# Serum lipid changes in Sprague-Dawley rats 4 h after repeated mild closed-head impacts versus sham

Anaesthetised rats received three closed-head impacts two minutes apart from a pneumatic piston, a model of repeated mild traumatic brain injury, while sham animals underwent the same anaesthesia and handling without impact. Serum taken 4 h later was profiled by reversed-phase LC-MS in positive ion mode. Both groups mix male and female animals.

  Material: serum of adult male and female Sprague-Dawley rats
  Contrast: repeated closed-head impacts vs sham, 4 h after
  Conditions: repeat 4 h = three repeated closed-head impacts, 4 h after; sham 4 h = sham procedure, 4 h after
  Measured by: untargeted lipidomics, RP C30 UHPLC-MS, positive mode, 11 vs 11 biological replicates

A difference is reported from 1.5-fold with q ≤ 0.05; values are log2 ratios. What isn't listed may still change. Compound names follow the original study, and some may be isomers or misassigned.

Of 575 compounds tested, 22 were higher and 55 lower in “repeat 4 h” than in “sham 4 h”.

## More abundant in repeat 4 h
DG 18:2_20:4: +1.6, 10/11 agree; TG 58:11: +1.3, 10/11 agree; TG 60:11: +1.2, 10/11 agree; DG 38:7: +1.2, 10/11 agree; CAR 18:1;O: +1.1, 11/11 agree; PA 33:1: +1.1, 10/11 agree; DG 18:1_20:4: +1.0, 10/11 agree; SM 37:1;O2: +1.0, 10/11 agree; TG 60:12: +0.9, 10/11 agree; TG 58:10: +0.9, 10/11 agree.
PC 41:6: +0.9, 11/11 agree; PC 42:6: +0.8, 11/11 agree; DG 40:8: +0.8, 10/11 agree; SM 38:3;O2: +0.7, 10/11 agree; TG 60:7: +0.7, 11/11 agree; PC 38:3: +0.7, 11/11 agree; DG 18:1_22:6: +0.7, 10/11 agree; TG 54:7: +0.6, 11/11 agree; TG 54:5: +0.6, 9/11 agree; SM 38:1;O2: +0.6, 10/11 agree.
SM 43:3;O2: +0.6, 11/11 agree; SM 36:3;O2: +0.6, 11/11 agree.

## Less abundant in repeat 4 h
TG 64:4: -2.2, 10/11 agree; TG 44:4: -1.8, 9/11 agree; TG 10:0_18:2_18:2: -1.8, 10/11 agree; TG 43:2: -1.7, 11/11 agree; TG 62:3: -1.6, 11/11 agree; TG 44:3: -1.6, 11/11 agree; TG 58:1: -1.5, 11/11 agree; TG 60:1: -1.5, 11/11 agree; TG 58:2: -1.5, 11/11 agree; TG 60:3: -1.5, 11/11 agree; TG 62:2: -1.5, 11/11 agree; TG 43:1: -1.4, 10/11 agree; TG 62:4: -1.4, 11/11 agree; TG 58:4: -1.4, 11/11 agree; TG 57:2: -1.4, 11/11 agree; TG 60:5: -1.4, 11/11 agree; TG 60:4: -1.4, 11/11 agree; TG 46:5: -1.3, 10/11 agree; TG 58:3: -1.3, 11/11 agree.
TG 42:1: -1.3, 9/11 agree; TG 46:3: -1.3, 10/11 agree; TG 47:2: -1.3, 11/11 agree; TG 57:1: -1.3, 11/11 agree; TG 45:2: -1.2, 10/11 agree; TG 48:6: -1.2, 9/11 agree; TG 56:1: -1.2, 11/11 agree; TG 46:1: -1.2, 10/11 agree; TG 56:2: -1.2, 11/11 agree; TG 45:3: -1.2, 9/11 agree; TG 42:0: -1.2, 11/11 agree; TG 60:6: -1.2, 11/11 agree; TG 44:2: -1.2, 10/11 agree; TG 47:0: -1.2, 11/11 agree; TG 57:3: -1.1, 11/11 agree; TG 46:2: -1.1, 10/11 agree; PC 31:1: -1.1, 11/11 agree; TG 55:1: -1.0, 11/11 agree; TG 58:5: -1.0, 10/11 agree.
TG 10:0_16:0_18:1: -1.0, 10/11 agree; TG 59:5: -1.0, 11/11 agree; TG 60:2: -1.0, 9/11 agree; TG 51:1: -1.0, 9/11 agree; TG 62:6: -0.9, 10/11 agree; TG 46:0: -0.9, 11/11 agree; PE 36:3: -0.9, 10/11 agree; TG 56:4: -0.9, 11/11 agree; TG 48:1: -0.9, 10/11 agree; TG 54:2: -0.8, 10/11 agree; TG 48:2: -0.8, 10/11 agree; TG 58:6: -0.8, 8/11 agree; TG 45:0: -0.8, 10/11 agree; TG 56:3: -0.8, 11/11 agree; TG 62:5: -0.7, 11/11 agree; TG 18:1_18:2_18:2: -0.7, 11/11 agree; TG 61:3: -0.6, 11/11 agree.

Lower levels are dominated by triglycerides, both species with short or odd-numbered total chains (TG 42:1 to TG 48:6) and long species with few double bonds (TG 56:1 to TG 64:4). Higher levels include diacylglycerols carrying arachidonate or docosahexaenoate, very highly unsaturated triglycerides and several sphingomyelins. Serum triglycerides respond strongly to feeding and to systemic stress, so part of this shift may reflect altered intake or metabolism after injury rather than lipids released from the brain.